**Caenorhabditis elegans cnx-1 – Calnexin**

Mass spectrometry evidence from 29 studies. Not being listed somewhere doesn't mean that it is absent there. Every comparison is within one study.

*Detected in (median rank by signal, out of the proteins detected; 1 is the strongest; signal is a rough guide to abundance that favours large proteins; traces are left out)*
larva [no. 790 of 3300 (1 study)]
dauer larva [no. 830 of 3100 (1 study)]
whole body [no. 1100 of 5100 (7 studies, 670 to 1400)]
whole animal [no. 1100 of 5000 (3 studies, 770 to 2500)]
whole organism [no. 1000 of 4100 (6 studies, 980 to 1900)]
intestine [no. 740 of 2100 (1 study)]
L4 larva [no. 1000 of 3800 (2 studies, 840 to 1200)]
gonad [no. 860 of 2500 (1 study)]
gravid adult [no. 1200 of 3400 (1 study)]
young adult [no. 1600 of 5200 (2 studies, 1600 to 1700)]
embryo [no. 1100 of 1900 (1 study)]
whole worm [no. 990 of 1400 (1 study)]
adult worm [no. 1300 of 2100 (1 study)]

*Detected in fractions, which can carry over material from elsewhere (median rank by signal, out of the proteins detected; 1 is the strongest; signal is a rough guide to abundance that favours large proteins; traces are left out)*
whole animal, polysomes [no. 300 of 2900 (1 study)]
L4 larva, mitochondria [no. 500 of 5900 (1 study)]

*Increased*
single whole adult Caenorhabditis elegans worms; adult day 10 vs adult day 1: 1.7× (n=10)
insoluble fraction of lysate from non-synchronized hsp-17 deletion Caenorhabditis elegans heated at 37 °C; added Sip1 vs no added chaperone: 3.8× (n=4)

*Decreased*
whole L1 larvae of Caenorhabditis elegans (wild type N2); UV-B (60 mJ/cm2, 6 h) vs mock treatment: 1.7× (n=5)

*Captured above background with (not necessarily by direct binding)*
streptavidin pull-downs from whole-worm lysates of Caenorhabditis elegans; SUTU-7::TurboID pull-down vs rab-3 promoter TurboID control pull-down: 8.4× (n=3)

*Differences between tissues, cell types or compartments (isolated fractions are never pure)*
Caenorhabditis elegans; gonad vs intestine, tissue pooled from five worms: 2× lower (n=4)